## Lipids in cardiac puncture plasma of high-fat-fed male 129S1 mice

Male 129S1 mice, a strain resistant to diet-induced metabolic syndrome, were fed a 60% fat diet for 12 weeks and fasted for 2 hours before blood was drawn by cardiac puncture. Plasma lipids were profiled by C8 reversed-phase LC-MS in positive mode.

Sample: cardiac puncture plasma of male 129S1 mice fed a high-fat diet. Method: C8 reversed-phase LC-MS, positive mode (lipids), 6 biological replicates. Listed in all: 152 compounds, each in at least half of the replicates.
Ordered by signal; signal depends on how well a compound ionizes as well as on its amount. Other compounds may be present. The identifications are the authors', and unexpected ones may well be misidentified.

CE 18:2; PC 40:6; CE 20:4; PC 34:2; PC 36:2; PC 36:4; PC 38:6; PC 38:4; PC 34:1; PC 36:3.
PC P-36:3 or PC O-36:4; LPC 16:0; TG 52:3; PC 36:1; TG 52:2; TG 54:4; LPC 18:0; TG 54:3; CE 18:1; PC 38:3.
CE 22:6; SM 18:1;O2/16:0; TG 54:2; SM 18:1;O2/22:0; TG 56:8; TG 50:1; TG 50:2; TG 56:7; PC 32:0; TG 56:6.
CE 20:3; PE 38:2; SM 18:1;O2/24:1; TG 54:6; TG 52:4; TG 52:5; CE 18:3; PC 38:2; CE 16:0; TG 50:3.
TG 56:4; TG 52:1; LPC 18:1; PC 34:3; TG 56:3; PC 34:0; TG 54:1; TG 56:5; TG 54:5; PC O-36:5 or PC P-36:4.
PC P-34:1 or PC O-34:2; SM 18:1;O2/20:0; PC P-38:5 or PC O-38:6; SM 18:1;O2/16:1; TG 54:7; CE 16:1; SM 18:1;O2/18:0; TG 56:2; SM 18:1;O2/24:0; TG 50:0.
PC 32:1; TG 50:4; TG 52:0; PE 38:6; PE P-36:1 or PE O-36:2; LPE 20:0; PI 38:4; TG 48:2; PC P-40:6 or PC O-40:7; Cholesterol.
TG 48:0; TG 53:3; PE P-38:6 or PE O-38:7; PC P-36:1 or PC O-36:2; TG 53:2; LPC 20:4; PC 36:0; PC P-34:2 or PC O-34:3; CE 18:0; TG 48:1.
TG 51:2; PE P-40:6 or PE O-40:7; PC P-36:2 or PC O-36:3; DG 36:3; PE P-36:4 or PE O-36:5; TG 56:1; DG 36:2; TG 48:3; LPC 20:0; TG 51:1.
TG 55:3; PE 36:2; SM 18:1;O2/14:0; PS 38:6; DG 34:1; TG 52:6; DG 38:4; LPE 22:0; PC 32:2; PC P-36:0 or PC O-36:1.
PE 36:4; TG 46:1; PE 36:3; TG 46:2; LPC 20:1; Cer 18:1;O2/22:0; TG 46:0; DG 38:5; TG 51:0; DG 34:2.
TG 49:2; DG 36:4; TG 55:2; TG 48:4; PC 30:0; PE 38:5; LPE 18:0; MG 18:0; DG 36:1; TG 49:1.
PE P-36:2 or PE O-36:3; PE 36:0; TG 49:0; DG 34:0; LPE 16:0; PC 34:4; DG 36:0; Cer 18:1;O2/24:0; TG 44:1; TG 49:3.
TG 46:3; Cer 18:1;O2/24:1; PE 36:1; TG 44:0; PE 34:0; DG 32:0; Coenzyme Q9; PE P-34:1 or PE O-34:2; LPE 18:1; TG 44:2.
LPE 22:6; LPC 14:0; LPE 20:4; LPC O-16:1; PS 34:0; Cer 18:1;O2/16:0; DG 34:3; N-Palmitoyl ethanolamine; TG 47:2; TG 45:0.
DG 32:1; LPC O-18:1 or LPC P-18:0.

Cholesteryl linoleate (CE 18:2) and arachidonate (CE 20:4) rank with PC 40:6 and PC 34:2 at the top, a pattern typical of mouse plasma lipoproteins. Signals are raw intensities that depend on how each lipid class ionizes.